Escherichia coli gpt – Xanthine-guanine phosphoribosyltransferase

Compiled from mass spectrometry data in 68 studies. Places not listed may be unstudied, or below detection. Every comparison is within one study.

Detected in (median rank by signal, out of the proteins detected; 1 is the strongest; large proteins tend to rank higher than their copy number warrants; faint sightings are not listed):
* biofilm [rank 380 of 2100 (2 studies, 190 to 570)]
* cultured cells (Escherichia coli with Escherichia phage hildybeyeler) [rank 410 of 2400 (1 study)]
* cultured cells (Escherichia coli with Escherichia virus T7) [rank 580 of 2700 (1 study)]
* cultured cells [rank 540 of 1700 (61 studies, middle half 290 to 740)]
* cultured cells (Escherichia coli with Eggerthella lenta) [rank 530 of 1300 (1 study)]
* adhered cells [rank 520 of 1000 (1 study)]

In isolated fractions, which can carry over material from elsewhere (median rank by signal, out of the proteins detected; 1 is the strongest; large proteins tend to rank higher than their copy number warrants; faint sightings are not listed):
* cultured cells, soluble fraction [rank 240 of 2100 (1 study)]
* cultured cells, insoluble fraction [rank 340 of 2000 (2 studies, 280 to 400)]
* cultured cells, 20S particles [rank 330 of 1100 (1 study)]

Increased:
* 90 min outgrowth vs stationary phase (0 min) — Escherichia coli K-12 cells growing in LB — 6.5-fold (n=2)
* hfq deletion vs wild type — Escherichia coli K-12 MG1655 cells grown in Gutnick minimal medium and nitrogen-starved for 24 h — 1.4-fold (n=3)
* glucose plus casamino acids vs glucose only, wild type — Escherichia coli BW25113 cells grown in M9 minimal medium — 1.6-fold (n=3)
* glucose plus casamino acids vs glucose only, strain LY177 — Escherichia coli cells grown in M9 minimal medium — 1.9-fold (n=3)

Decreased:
* periplasmic hGH production (DsbA signal peptide) vs empty vector — Escherichia coli W3110 Δrha cells carrying a rhamnose-inducible expression vector, grown in LB — 1.9-fold (n=3)
* periplasmic hGH production (Hbp signal peptide) vs empty vector — Escherichia coli W3110 Δrha cells carrying a rhamnose-inducible expression vector, grown in LB — quantified only in empty vector (n=3)
* early stationary phase vs exponential phase — Escherichia coli K-12 DH5α cells grown in M9LB medium — 1.3-fold (n=3)
* sdsR deletion vs wild type — Escherichia coli K-12 MG1655 cells grown in Gutnick minimal medium and nitrogen-starved for 24 h — 2-fold (n=3)